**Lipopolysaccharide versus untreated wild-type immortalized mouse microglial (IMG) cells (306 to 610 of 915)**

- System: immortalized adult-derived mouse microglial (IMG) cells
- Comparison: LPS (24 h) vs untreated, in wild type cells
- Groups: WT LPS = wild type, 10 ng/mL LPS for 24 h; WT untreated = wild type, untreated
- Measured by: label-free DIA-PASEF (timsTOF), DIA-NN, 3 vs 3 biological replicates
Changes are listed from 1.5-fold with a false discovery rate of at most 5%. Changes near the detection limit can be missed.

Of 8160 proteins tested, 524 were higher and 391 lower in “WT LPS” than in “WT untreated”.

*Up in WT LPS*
Sodium bicarbonate cotransporter 3 (Slc4a7): 2.5-fold, 3/3 agree, q=1e-05; Ferritin heavy chain (Fth1): 2.5-fold, 3/3 agree, q=0.002; Sp110 nuclear body protein (Sp110): 2.5-fold, 3/3 agree, q=0.0002; Poliovirus receptor (Pvr): 2.5-fold, 3/3 agree, q=0.001; Sodium- and chloride-dependent glycine transporter 1 (Slc6a9): 2.5-fold, 3/3 agree, q=0.001; Fos-related antigen 2 (Fosl2): 2.5-fold, 3/3 agree, q=0.0003; Thymosin beta-10 (Tmsb10): 2.5-fold, 3/3 agree, q=0.003; Syntaxin-11 (Stx11): 2.5-fold, 3/3 agree, q=0.01; Mucosa-associated lymphoid tissue lymphoma translocation protein 1 homolog (Malt1): 2.5-fold, 3/3 agree, q=0.0001; Protein mono-ADP-ribosyltransferase PARP10 (Parp10): 2.5-fold, 3/3 agree, q=0.0001; Rho-related GTP-binding protein RhoC (Rhoc): 2.5-fold, 3/3 agree, q=0.0001; Transmembrane protein 176A (Tmem176a): 2.5-fold, 3/3 agree, q=0.008; Insulin-like growth factor 2 mRNA-binding protein 2 (Igf2bp2): 2.4-fold, 3/3 agree, q=4e-05; Mixed lineage kinase domain-like protein (Mlkl): 2.4-fold, 3/3 agree, q=0.0002; Dystonin (Dst): 2.4-fold, 3/3 agree, q=2e-05.
Double-stranded RNA-specific adenosine deaminase (Adar): 2.4-fold, 3/3 agree, q=3e-05; E3 ubiquitin-protein ligase TRIM21 (Trim21): 2.4-fold, 3/3 agree, q=9e-05; Putative helicase MOV-10 (Mov10): 2.4-fold, 3/3 agree, q=0.0001; Leukocyte immunoglobulin-like receptor subfamily B member 4A (Lilrb4a): 2.4-fold, 3/3 agree, q=6e-05; Interferon-induced, double-stranded RNA-activated protein kinase (Eif2ak2): 2.4-fold, 3/3 agree, q=0.0001; Hematopoietic lineage cell-specific protein (Hcls1): 2.4-fold, 3/3 agree, q=8e-05; Diacylglycerol kinase eta (Dgkh): 2.4-fold, 3/3 agree, q=6e-05; Complement C3 (C3): 2.4-fold, 3/3 agree, q=0.0004; D-dopachrome decarboxylase (Ddt): 2.4-fold, 3/3 agree, q=0.001; Phosphoinositide 3-kinase adapter protein 1 (Pik3ap1): 2.3-fold, 3/3 agree, q=4e-05; Plexin-A1 (Plxna1): 2.3-fold, 3/3 agree, q=0.0001; Tripartite motif-containing 12C (Trim12c): 2.3-fold, 3/3 agree, q=0.0004; Ubiquitin-like modifier-activating enzyme 7 (Uba7): 2.3-fold, 3/3 agree, q=0.0003; ATP-binding cassette sub-family C member 5 (Abcc5): 2.3-fold, 3/3 agree, q=0.0002; Metal cation symporter ZIP14 (Slc39a14): 2.3-fold, 3/3 agree, q=0.005.
Centrosomal protein of 85 kDa (Cep85): 2.3-fold, 3/3 agree, q=0.002; Cyclic AMP-responsive element-binding protein 5 (Creb5): 2.3-fold, 3/3 agree, q=0.002; Volume-regulated anion channel subunit LRRC8D (Lrrc8d): 2.3-fold, 3/3 agree, q=5e-05; Tumor necrosis factor alpha-induced protein 3 (Tnfaip3): 2.3-fold, 3/3 agree, q=0.0007; Zyxin (Zyx): 2.3-fold, 3/3 agree, q=0.002; TNFAIP3-interacting protein 1 (Tnip1): 2.3-fold, 3/3 agree, q=0.0005; TRAF family member-associated NF-kappa-B activator (Tank): 2.3-fold, 3/3 agree, q=8e-05; Glutaredoxin-1 (Glrx): 2.2-fold, 3/3 agree, q=0.0002; Interleukin-1 receptor-associated kinase-like 2 (Irak2): 2.2-fold, 3/3 agree, q=0.0001; Neutral amino acid transporter A (Slc1a4): 2.2-fold, 3/3 agree, q=0.02; Sialoadhesin (Siglec1): 2.2-fold, 3/3 agree, q=0.0001; Selenoprotein S (Selenos): 2.2-fold, 3/3 agree, q=0.002; FYN-binding protein 1 (Fyb1): 2.2-fold, 3/3 agree, q=0.0002; GTP-binding protein Rit1 (Rit1): 2.2-fold, 3/3 agree, q=0.007; Beta-2-microglobulin (B2m): 2.2-fold, 3/3 agree, q=0.0007.
Ubiquitin carboxyl-terminal hydrolase isozyme L1 (Uchl1): 2.2-fold, 3/3 agree, q=0.0002; Flavin reductase (NADPH) (Blvrb): 2.2-fold, 3/3 agree, q=0.0008; CCAAT/enhancer-binding protein beta (Cebpb): 2.2-fold, 3/3 agree, q=0.0005; C-type lectin domain family 4 member D (Clec4d): 2.2-fold, 3/3 agree, q=8e-05; Hydroxyacid-oxoacid transhydrogenase, mitochondrial (Adhfe1): 2.2-fold, 3/3 agree, q=0.0007; Next to BRCA1 gene 1 protein (Nbr1): 2.2-fold, 3/3 agree, q=0.0007; Protein mono-ADP-ribosyltransferase PARP12 (Parp12): 2.2-fold, 3/3 agree, q=9e-05; Leucine zipper transcription factor-like protein 1 (Lztfl1): 2.2-fold, 3/3 agree, q=0.007; B-cell lymphoma/leukemia 10 (Bcl10): 2.2-fold, 3/3 agree, q=0.0001; Paired immunoglobulin-like receptor B (Pirb): 2.2-fold, 3/3 agree, q=0.001; Glutamate--cysteine ligase regulatory subunit (Gclm): 2.2-fold, 3/3 agree, q=0.0001; Growth arrest-specific protein 7 (Gas7): 2.2-fold, 3/3 agree, q=0.0002; Sorting nexin-18 (Snx18): 2.2-fold, 3/3 agree, q=0.0003; Tetratricopeptide repeat protein 39B (Ttc39b): 2.2-fold, 3/3 agree, q=0.002; DNA dC->dU-editing enzyme APOBEC-3 (Apobec3): 2.2-fold, 3/3 agree, q=0.0007.
Natural resistance-associated macrophage protein 1 (Slc11a1): 2.2-fold, 3/3 agree, q=0.0009; Prostacyclin receptor (Ptgir): 2.2-fold, 3/3 agree, q=0.004; Methylcytosine dioxygenase TET2 (Tet2): 2.1-fold, 3/3 agree, q=0.0005; Leukocyte immunoglobulin-like receptor subfamily B member 4B (Lilrb4b): 2.1-fold, 3/3 agree, q=0.0005; Death domain-associated protein 6 (Daxx): 2.1-fold, 3/3 agree, q=0.002; Tyrosine-protein kinase JAK2 (Jak2): 2.1-fold, 3/3 agree, q=0.0003; cGMP-dependent 3',5'-cyclic phosphodiesterase (Pde2a): 2.1-fold, 3/3 agree, q=0.0002; 1-phosphatidylinositol 4,5-bisphosphate phosphodiesterase (Plcb4): 2.1-fold, 3/3 agree, q=0.004; Formin-like protein 2 (Fmnl2): 2.1-fold, 3/3 agree, q=0.004; PSME3-interacting protein (Psme3ip1): 2.1-fold, 3/3 agree, q=0.006; SAM domain-containing protein SAMSN-1 (Samsn1): 2.1-fold, 3/3 agree, q=0.001; Toll-like receptor 2 (Tlr2): 2.1-fold, 3/3 agree, q=0.0003; Integrin alpha-5 (Itga5): 2.1-fold, 3/3 agree, q=0.0001; Purine nucleoside phosphorylase (Pnp): 2.1-fold, 3/3 agree, q=0.0009; Regulator of G-protein signaling 3 (Rgs3): 2.1-fold, 3/3 agree, q=0.007.
Transcription factor Jun (Jun): 2.1-fold, 3/3 agree, q=0.004; Signal peptide peptidase-like 2A (Sppl2a): 2.1-fold, 3/3 agree, q=0.006; Nuclear factor NF-kappa-B p105 subunit (Nfkb1): 2.1-fold, 3/3 agree, q=8e-05; Arf-GAP with Rho-GAP domain, ANK repeat and PH domain-containing protein 1 (Arap1): 2.1-fold, 3/3 agree, q=0.0002; Tyrosine-protein kinase SYK (Syk): 2.1-fold, 3/3 agree, q=0.0001; Long-chain-fatty-acid--CoA ligase 6 (Acsl6): 2-fold, 3/3 agree, q=0.0009; SUZ RNA-binding domain-containing (Szrd1): 2-fold, 3/3 agree, q=0.02; H-2 class I histocompatibility antigen, K-B alpha chain (H2-K1): 2-fold, 3/3 agree, q=0.0004; H-2 class I histocompatibility antigen, D-B alpha chain (H2-D1): 2-fold, 3/3 agree, q=0.001; Tudor domain-containing protein 7 (Tdrd7): 2-fold, 3/3 agree, q=0.0002; Cell surface hyaluronidase (Cemip2): 2-fold, 3/3 agree, q=0.0002; AP-4 complex accessory subunit RUSC2 (Rusc2): 2-fold, 3/3 agree, q=0.005; Serine/threonine-protein kinase RIO3 (Riok3): 2-fold, 3/3 agree, q=0.002; Lipoma-preferred partner homolog (Lpp): 2-fold, 3/3 agree, q=0.003; Glycerol kinase (Gk): 2-fold, 3/3 agree, q=6e-05.
Metal regulatory transcription factor 1 (Mtf1): 2-fold, 3/3 agree, q=0.001; Transcription factor JunD (Jund): 2-fold, 3/3 agree, q=0.05; Interferon-activated gene 207 (Ifi207): 2-fold, 3/3 agree, q=0.0001; Solute carrier organic anion transporter family member 4A1 (Slco4a1): 2-fold, 3/3 agree, q=0.002; Cytoplasmic polyadenylation element-binding protein 4 (Cpeb4): 2-fold, 3/3 agree, q=0.0002; Proteasome activator complex subunit 2 (Psme2): 2-fold, 3/3 agree, q=0.0009; MIT domain-containing protein 1 (Mitd1): 2-fold, 3/3 agree, q=0.003; Gamma-glutamylcyclotransferase (Ggct): 2-fold, 3/3 agree, q=0.0004; Sp140 nuclear body protein (Sp140): 2-fold, 3/3 agree, q=0.0003; Branched-chain-amino-acid aminotransferase, cytosolic (Bcat1): 2-fold, 3/3 agree, q=0.003; High affinity copper uptake protein 1 (Slc31a1): 2-fold, 3/3 agree, q=0.002; Nuclear factor interleukin-3-regulated protein (Nfil3): 2-fold, 3/3 agree, q=0.0002; Urokinase plasminogen activator surface receptor (Plaur): 2-fold, 3/3 agree, q=0.004; Ribosomal oxygenase 2 (Riox2): 2-fold, 3/3 agree, q=0.0002; Telomerase RNA component interacting RNase (Trir): 2-fold, 3/3 agree, q=0.006.
Tumor necrosis factor receptor superfamily member 1B (Tnfrsf1b): 2-fold, 3/3 agree, q=0.001; 1-phosphatidylinositol 4,5-bisphosphate phosphodiesterase delta-3 (Plcd3): 2-fold, 3/3 agree, q=0.02; Mucolipin-2 (Mcoln2): 2-fold, 3/3 agree, q=0.002; H1 histone family, member X (H1f10): 2-fold, 3/3 agree, q=0.03; R86 (Serpinb9b): 2-fold, 3/3 agree, q=0.02; Methylenetetrahydrofolate reductase (NADPH) (Mthfr): 1.9-fold, 3/3 agree, q=0.001; Translation machinery-associated protein 16 (Tma16): 1.9-fold, 3/3 agree, q=0.001; Receptor-interacting serine/threonine-protein kinase 2 (Ripk2): 1.9-fold, 3/3 agree, q=0.0001; Nck-associated protein 5-like (Nckap5l): 1.9-fold, 3/3 agree, q=0.01; Fatty acid-binding protein, heart (Fabp3): 1.9-fold, 3/3 agree, q=0.0003; CREB-regulated transcription coactivator 2 (Crtc2): 1.9-fold, 3/3 agree, q=0.03; Fibronectin type-III domain-containing protein 3A (Fndc3a): 1.9-fold, 3/3 agree, q=0.0006; BTB/POZ domain-containing protein KCTD12 (Kctd12): 1.9-fold, 3/3 agree, q=0.0002; Aryl hydrocarbon receptor (Ahr): 1.9-fold, 3/3 agree, q=0.01; Phospholipid-transporting ATPase ABCA1 (Abca1): 1.9-fold, 3/3 agree, q=0.001.
Tubulin beta-6 chain (Tubb6): 1.9-fold, 3/3 agree, q=0.0001; Low-density lipoprotein receptor-related protein 12 (Lrp12): 1.9-fold, 3/3 agree, q=0.003; Protein PRRC2A (Prrc2a): 1.9-fold, 3/3 agree, q=0.003; Ankyrin repeat and SOCS box protein 6 (Asb6): 1.9-fold, 3/3 agree, q=0.0002; ELL-associated factor 1 (Eaf1): 1.9-fold, 3/3 agree, q=0.02; Tumor necrosis factor receptor superfamily member 26 (Tnfrsf26): 1.9-fold, 3/3 agree, q=0.02; E3 ubiquitin-protein ligase RNF149 (Rnf149): 1.9-fold, 3/3 agree, q=0.0006; Ezrin (Ezr): 1.9-fold, 3/3 agree, q=0.0002; Protein PML (Pml): 1.9-fold, 3/3 agree, q=0.0001; Zinc finger MIZ domain-containing protein 2 (Zmiz2): 1.9-fold, 3/3 agree, q=0.005; 5-aminolevulinate synthase, non-specific, mitochondrial (Alas1): 1.9-fold, 3/3 agree, q=0.0003; Transcription factor HIVEP3 (Hivep3): 1.9-fold, 3/3 agree, q=0.001; Endoplasmic reticulum membrane sensor NFE2L1 (Nfe2l1): 1.9-fold, 3/3 agree, q=0.05; AT-rich interactive domain-containing protein 3A (Arid3a): 1.9-fold, 3/3 agree, q=0.0002; Rho-related GTP-binding protein RhoB (Rhob): 1.9-fold, 3/3 agree, q=0.02.
Ski-like protein (Skil): 1.9-fold, 3/3 agree, q=0.009; Major vault protein (Mvp): 1.9-fold, 3/3 agree, q=0.0002; Sodium-dependent phosphate transporter 1 (Slc20a1): 1.9-fold, 3/3 agree, q=0.003; Rho-related GTP-binding protein RhoF (Rhof): 1.9-fold, 3/3 agree, q=0.005; Motile sperm domain-containing protein 2 (Mospd2): 1.9-fold, 3/3 agree, q=0.005; Zinc finger CCHC domain-containing protein 2 (Zcchc2): 1.9-fold, 3/3 agree, q=0.0009; Tumor necrosis factor ligand superfamily member 9 (Tnfsf9): 1.9-fold, 3/3 agree, q=0.002; Amino acid transporter heavy chain SLC3A2 (Slc3a2): 1.8-fold, 3/3 agree, q=0.001; MICAL-like protein 1 (Micall1): 1.8-fold, 3/3 agree, q=0.02; Monocyte differentiation antigen CD14 (Cd14): 1.8-fold, 3/3 agree, q=0.0002; Xylosyltransferase 2 (Xylt2): 1.8-fold, 3/3 agree, q=0.004; Torsin-3A (Tor3a): 1.8-fold, 3/3 agree, q=0.001; ATPase PAAT (Paat): 1.8-fold, 3/3 agree, q=0.0002; Protocadherin 7 (Pcdh7): 1.8-fold, 3/3 agree, q=0.006; 6-phosphofructo-2-kinase/fructose-2,6-biphosphatase 3 (Pfkfb3): 1.8-fold, 3/3 agree, q=0.0004.
Low affinity immunoglobulin gamma Fc region receptor III (Fcgr3): 1.8-fold, 3/3 agree, q=0.0003; LIM domain-containing protein 2 (Limd2): 1.8-fold, 3/3 agree, q=0.01; Transforming growth factor beta-1 proprotein (Tgfb1): 1.8-fold, 3/3 agree, q=0.0002.

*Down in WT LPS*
[F-actin]-monooxygenase MICAL1 (Mical1): 1.8-fold, 3/3 agree, q=0.0003; Integrin alpha-V (Itgav): 1.8-fold, 3/3 agree, q=0.0004; Sterol 26-hydroxylase, mitochondrial (Cyp27a1): 1.8-fold, 3/3 agree, q=0.0007; Epoxide hydrolase 1 (Ephx1): 1.8-fold, 3/3 agree, q=0.0003; WD repeat-containing protein 90 (Wdr90): 1.8-fold, 3/3 agree, q=0.01; 2-oxoisovalerate dehydrogenase subunit alpha, mitochondrial (Bckdha): 1.8-fold, 3/3 agree, q=0.0003; NADH dehydrogenase [ubiquinone] iron-sulfur protein 5 (Ndufs5): 1.8-fold, 3/3 agree, q=0.005; Alpha-galactosidase A (Gla): 1.8-fold, 3/3 agree, q=0.0007; Delta(3,5)-Delta(2,4)-dienoyl-CoA isomerase, mitochondrial (Ech1): 1.8-fold, 3/3 agree, q=0.0004; Ras-related protein Rap-2a (Rap2a): 1.8-fold, 3/3 agree, q=0.0003; Casein kinase I isoform gamma-2 (Csnk1g2): 1.8-fold, 3/3 agree, q=0.02; Glucose-6-phosphate exchanger SLC37A2 (Slc37a2): 1.8-fold, 3/3 agree, q=0.002; Dual specificity mitogen-activated protein kinase kinase 6 (Map2k6): 1.8-fold, 3/3 agree, q=0.002; NADH-ubiquinone oxidoreductase 75 kDa subunit, mitochondrial (Ndufs1): 1.8-fold, 3/3 agree, q=0.0002.
Heterochromatin protein 1-binding protein 3 (Hp1bp3): 1.8-fold, 3/3 agree, q=0.003; Cell surface glycoprotein CD200 receptor 1 (Cd200r1): 1.8-fold, 3/3 agree, q=0.03; Plexin-C1 (Plxnc1): 1.8-fold, 3/3 agree, q=0.001; 3-hydroxy-3-methylglutaryl-coenzyme A reductase (Hmgcr): 1.8-fold, 3/3 agree, q=0.0002; Adenylate cyclase type 7 (Adcy7): 1.8-fold, 3/3 agree, q=0.0005; Transmembrane protein 154 (Tmem154): 1.8-fold, 3/3 agree, q=0.02; Lanosterol 14-alpha demethylase (Cyp51a1): 1.8-fold, 3/3 agree, q=0.0004; Receptor-type tyrosine-protein phosphatase O (Ptpro): 1.8-fold, 3/3 agree, q=0.008; N-acylethanolamine-hydrolyzing acid amidase (Naaa): 1.8-fold, 3/3 agree, q=0.007; Transcription factor 4 (Tcf4): 1.8-fold, 3/3 agree, q=0.03; Alpha-N-acetylgalactosaminidase (Naga): 1.8-fold, 3/3 agree, q=0.0005; FUN14 domain-containing protein 1 (Fundc1): 1.8-fold, 3/3 agree, q=0.002; Succinate dehydrogenase cytochrome b560 subunit, mitochondrial (Sdhc): 1.8-fold, 3/3 agree, q=0.007; Guanine nucleotide-binding protein subunit alpha-12 (Gna12): 1.8-fold, 3/3 agree, q=0.01.
Furin (Furin): 1.8-fold, 3/3 agree, q=0.003; Squalene monooxygenase (Sqle): 1.8-fold, 3/3 agree, q=0.0004; Beta-hexosaminidase subunit beta (Hexb): 1.8-fold, 3/3 agree, q=0.0006; Pro-cathepsin H (Ctsh): 1.8-fold, 3/3 agree, q=0.004; NADH-ubiquinone oxidoreductase chain 1 (Mtnd1): 1.8-fold, 3/3 agree, q=0.004; Ferric-chelate reductase 1 (FRRS1): 1.8-fold, 3/3 agree, q=0.003; Sestrin-1 (Sesn1): 1.7-fold, 3/3 agree, q=0.01; GPI inositol-deacylase (Pgap1): 1.7-fold, 3/3 agree, q=0.0002; Deoxyribonuclease-2-alpha (Dnase2): 1.7-fold, 3/3 agree, q=0.0001; NADH dehydrogenase [ubiquinone] 1 beta subcomplex subunit 8, mitochondrial (Ndufb8): 1.7-fold, 3/3 agree, q=0.02; Methyltransferase-like 7A1 (Mettl7a1): 1.7-fold, 3/3 agree, q=0.004; TBC1 domain family, member 16 (Tbc1d16): 1.7-fold, 3/3 agree, q=0.02; Amyloid beta precursor like protein 2 (Aplp2): 1.7-fold, 3/3 agree, q=0.003; Lipoprotein lipase (Lpl): 1.7-fold, 3/3 agree, q=0.008.
DNA (cytosine-5)-methyltransferase 3B (Dnmt3b): 1.7-fold, 3/3 agree, q=0.007; NADH dehydrogenase [ubiquinone] iron-sulfur protein 4, mitochondrial (Ndufs4): 1.7-fold, 3/3 agree, q=0.0004; Zinc finger protein 710 (Znf710): 1.7-fold, 3/3 agree, q=0.004; 5'-nucleotidase domain-containing 2 (Nt5dc2): 1.7-fold, 3/3 agree, q=0.0003; Tumor necrosis factor receptor superfamily member 1A (Tnfrsf1a): 1.7-fold, 2/2 agree, q=0.01; Solute carrier family 25 member 36 (Slc25a36): 1.7-fold, 3/3 agree, q=0.01; Leucine-rich repeat-containing protein 41 (Lrrc41): 1.7-fold, 3/3 agree, q=0.0003; Transmembrane protein 144 (Tmem144): 1.7-fold, 3/3 agree, q=0.009; Histone H2A type 2-B (H2ac21): 1.7-fold, 3/3 agree, q=0.03; Sialate O-acetylesterase (Siae): 1.7-fold, 3/3 agree, q=0.007; Lymphocyte antigen 96 (Ly96): 1.7-fold, 3/3 agree, q=0.004; Low-density lipoprotein receptor-related protein 6 (Lrp6): 1.7-fold, 3/3 agree, q=0.003; Guanine nucleotide exchange factor for Rab-3A (Rab3il1): 1.7-fold, 3/3 agree, q=0.007; All-trans-retinol 13,14-reductase (Retsat): 1.7-fold, 3/3 agree, q=0.02.
NADH dehydrogenase [ubiquinone] 1 beta subcomplex subunit 9 (Ndufb9): 1.7-fold, 3/3 agree, q=0.002; Huntingtin-interacting protein 1 (Hip1): 1.7-fold, 3/3 agree, q=0.0002; Dipeptidyl peptidase 2 (Dpp7): 1.7-fold, 3/3 agree, q=0.0002; Beta-mannosidase (Manba): 1.7-fold, 3/3 agree, q=0.0002; NEDD4-like E3 ubiquitin-protein ligase WWP1 (Wwp1): 1.7-fold, 3/3 agree, q=0.03; Protein-L-isoaspartate O-methyltransferase domain-containing protein 1 (Pcmtd1): 1.7-fold, 3/3 agree, q=0.01; Xylosyltransferase 1 (Xylt1): 1.7-fold, 3/3 agree, q=0.008; Probable ATP-dependent RNA helicase DDX28 (Ddx28): 1.7-fold, 3/3 agree, q=0.002; Guanidinoacetate N-methyltransferase (Gamt): 1.7-fold, 3/3 agree, q=0.005; MAP kinase-activated protein kinase 3 (Mapkapk3): 1.7-fold, 3/3 agree, q=0.0003; PH domain leucine-rich repeat-containing protein phosphatase 1 (Phlpp1): 1.7-fold, 3/3 agree, q=0.0007; SWI/SNF-related matrix-associated actin-dependent regulator of chromatin subfamily A member 2 (Smarca2): 1.7-fold, 3/3 agree, q=0.004; 5-formyltetrahydrofolate cyclo-ligase (Mthfsl): 1.7-fold, 3/3 agree, q=0.009; Hydroxyacyl-coenzyme A dehydrogenase, mitochondrial (Hadh): 1.7-fold, 3/3 agree, q=0.002.
Alpha-mannosidase 2x (Man2a2): 1.7-fold, 3/3 agree, q=0.007; G1/S-specific cyclin-D1 (Ccnd1): 1.7-fold, 3/3 agree, q=0.001; E3 ubiquitin-protein ligase UHRF2 (Uhrf2): 1.7-fold, 3/3 agree, q=0.002; D-2-hydroxyglutarate dehydrogenase, mitochondrial (D2hgdh): 1.7-fold, 3/3 agree, q=0.002; FXYD domain-containing ion transport regulator 5 (Fxyd5): 1.7-fold, 3/3 agree, q=0.02; Large neutral amino acids transporter small subunit 4 (Slc43a2): 1.7-fold, 3/3 agree, q=0.009; NADH dehydrogenase [ubiquinone] iron-sulfur protein 8, mitochondrial (Ndufs8): 1.7-fold, 3/3 agree, q=0.002; Biotinidase (Btd): 1.7-fold, 3/3 agree, q=0.02; Carboxymethylenebutenolidase homolog (Cmbl): 1.7-fold, 3/3 agree, q=0.008; Ribosome assembly protein METTL17, mitochondrial (Mettl17): 1.7-fold, 3/3 agree, q=0.007; Protein FAM185A (Fam185a): 1.7-fold, 3/3 agree, q=0.0005; DNA topoisomerase 2-beta (Top2b): 1.7-fold, 3/3 agree, q=0.0002; RELT-like protein 1 (Rell1): 1.7-fold, 3/3 agree, q=0.05; Zinc finger protein 68 (Zfp68): 1.7-fold, 2/2 agree, q=0.05.
NADH dehydrogenase [ubiquinone] 1 alpha subcomplex subunit 13 (Ndufa13): 1.7-fold, 3/3 agree, q=0.004; DNA helicase (Chd3): 1.7-fold, 3/3 agree, q=0.0008; Zinc finger protein 715 (Zfp715): 1.7-fold, 3/3 agree, q=0.008; Aflatoxin B1 aldehyde reductase member 2 (Akr7a2): 1.7-fold, 3/3 agree, q=0.003; Neuferricin (Cyb5d2): 1.7-fold, 3/3 agree, q=0.02; Transmembrane protein 19 (Tmem19): 1.7-fold, 3/3 agree, q=0.003; Ski oncogene (Ski): 1.7-fold, 3/3 agree, q=0.03; Steryl-sulfatase (Sts): 1.7-fold, 3/3 agree, q=0.0004; NADH dehydrogenase [ubiquinone] 1 beta subcomplex subunit 3 (Ndufb3): 1.7-fold, 3/3 agree, q=0.004; NADH dehydrogenase [ubiquinone] iron-sulfur protein 7, mitochondrial (Ndufs7): 1.7-fold, 3/3 agree, q=0.0009; ADP-ribosylation factor-like protein 2-binding protein (Arl2bp): 1.6-fold, 3/3 agree, q=0.004; Intercellular adhesion molecule 2 (Icam2): 1.6-fold, 3/3 agree, q=0.0003; Enoyl-CoA hydratase domain-containing protein 3, mitochondrial (Echdc3): 1.6-fold, 3/3 agree, q=0.02; Nuclear factor of activated T-cells, cytoplasmic 1 (Nfatc1): 1.6-fold, 3/3 agree, q=0.002.
Arylsulfatase B (Arsb): 1.6-fold, 3/3 agree, q=0.002; Glucosamine-6-phosphate deaminase 1 (Gnpda1): 1.6-fold, 3/3 agree, q=0.0004; Calcium-independent phospholipase A2-gamma (Pnpla8): 1.6-fold, 3/3 agree, q=0.03; Galactocerebrosidase (Galc): 1.6-fold, 3/3 agree, q=0.002; Spectrin beta chain, non-erythrocytic 1 (Sptbn1): 1.6-fold, 3/3 agree, q=0.0003; Torsin-4A (Tor4a): 1.6-fold, 3/3 agree, q=0.008; Disintegrin and metalloproteinase domain-containing protein 10 (Adam10): 1.6-fold, 3/3 agree, q=0.0005; Transmembrane 6 superfamily member 1 (Tm6sf1): 1.6-fold, 3/3 agree, q=0.01; Ceramide kinase (Cerk): 1.6-fold, 3/3 agree, q=0.008; Band 4.1-like protein 2 (Epb41l2): 1.6-fold, 3/3 agree, q=0.0005; Putative ribosome-binding factor A, mitochondrial (Rbfa): 1.6-fold, 3/3 agree, q=0.001; Aspartate--tRNA ligase, mitochondrial (Dars2): 1.6-fold, 3/3 agree, q=0.0005; Flavin-containing monooxygenase 5 (Fmo5): 1.6-fold, 2/2 agree, q=0.02; Estradiol 17-beta-dehydrogenase 11 (Hsd17b11): 1.6-fold, 3/3 agree, q=0.01.
Interleukin-1 receptor-associated kinase 1 (Irak1): 1.6-fold, 2/2 agree, q=0.01; Calcium/calmodulin-dependent protein kinase type 1 (Camk1): 1.6-fold, 3/3 agree, q=0.001; Hematopoietic prostaglandin D synthase (Hpgds): 1.6-fold, 3/3 agree, q=0.005; UV-stimulated scaffold protein A (Uvssa): 1.6-fold, 2/2 agree, q=0.05; Zinc finger protein 22 (Znf22): 1.6-fold, 3/3 agree, q=0.001; Toll-like receptor 7 (Tlr7): 1.6-fold, 3/3 agree, q=0.0003; NADH dehydrogenase [ubiquinone] 1 alpha subcomplex subunit 10, mitochondrial (Ndufa10): 1.6-fold, 3/3 agree, q=0.0009; Protein phosphatase EYA1 (Eya1): 1.6-fold, 3/3 agree, q=0.03; SPRY domain-containing 3 (Spryd3): 1.6-fold, 3/3 agree, q=0.002; Histone chaperone ASF1B (Asf1b): 1.6-fold, 3/3 agree, q=0.01; Lysozyme C-2 (Lyz2): 1.6-fold, 3/3 agree, q=0.006; Propionyl-CoA carboxylase beta chain, mitochondrial (Pccb): 1.6-fold, 3/3 agree, q=0.0006; Zinc finger protein 787 (Znf787): 1.6-fold, 3/3 agree, q=0.009; Peroxisomal N(1)-acetyl-spermine/spermidine oxidase (Paox): 1.6-fold, 3/3 agree, q=0.002.
Malonyl-CoA decarboxylase, mitochondrial (Mlycd): 1.6-fold, 3/3 agree, q=0.005; NADH dehydrogenase [ubiquinone] iron-sulfur protein 6, mitochondrial (Ndufs6): 1.6-fold, 3/3 agree, q=0.005; Small ribosomal subunit protein uS14m (Mrps14): 1.6-fold, 3/3 agree, q=0.01; Arylsulfatase A (Arsa): 1.6-fold, 3/3 agree, q=0.005; Methylcrotonoyl-CoA carboxylase beta chain, mitochondrial (Mccc2): 1.6-fold, 3/3 agree, q=0.002; Ras-related protein Rab-31 (Rab31): 1.6-fold, 3/3 agree, q=0.002; Progranulin (Grn): 1.6-fold, 3/3 agree, q=0.01; NADH dehydrogenase [ubiquinone] 1 alpha subcomplex subunit 8 (Ndufa8): 1.6-fold, 3/3 agree, q=0.004; Protein arginine methyltransferase NDUFAF7, mitochondrial (Ndufaf7): 1.6-fold, 3/3 agree, q=0.0006; [Pyruvate dehydrogenase [acetyl-transferring]]-phosphatase 1, mitochondrial (Pdp1): 1.6-fold, 3/3 agree, q=0.004; Persulfide dioxygenase ETHE1, mitochondrial (Ethe1): 1.6-fold, 3/3 agree, q=0.002; Pyruvate dehydrogenase phosphatase regulatory subunit, mitochondrial (Pdpr): 1.6-fold, 3/3 agree, q=0.001; Inhibitor of growth protein 4 (Ing4): 1.6-fold, 3/3 agree, q=0.006; Intraflagellar transport protein 122 homolog (Ift122): 1.6-fold, 3/3 agree, q=0.005.
NADH dehydrogenase [ubiquinone] 1 alpha subcomplex subunit 9, mitochondrial (Ndufa9): 1.6-fold, 3/3 agree, q=0.0006; Palmitoyl-protein thioesterase 1 (Ppt1): 1.6-fold, 3/3 agree, q=0.001; (3R)-3-hydroxyacyl-CoA dehydrogenase (Hsd17b8): 1.6-fold, 3/3 agree, q=0.002; Anthrax toxin receptor 2 (Antxr2): 1.6-fold, 3/3 agree, q=0.007; Diacylglycerol lipase-beta (Daglb): 1.6-fold, 3/3 agree, q=0.0008; Putative phospholipase B-like 2 (Plbd2): 1.6-fold, 3/3 agree, q=0.009; (Lyso)-N-acylphosphatidylethanolamine lipase (Abhd4): 1.6-fold, 3/3 agree, q=0.01; E3 ubiquitin-protein ligase RMND5A (Rmnd5a): 1.6-fold, 3/3 agree, q=0.002; Cell adhesion molecule 1 (Cadm1): 1.6-fold, 3/3 agree, q=0.03; Arylsulfatase G (Arsg): 1.6-fold, 3/3 agree, q=0.02; Alpha-L-iduronidase (Idua): 1.6-fold, 3/3 agree, q=0.006; Sideroflexin-3 (Sfxn3): 1.6-fold, 3/3 agree, q=0.001.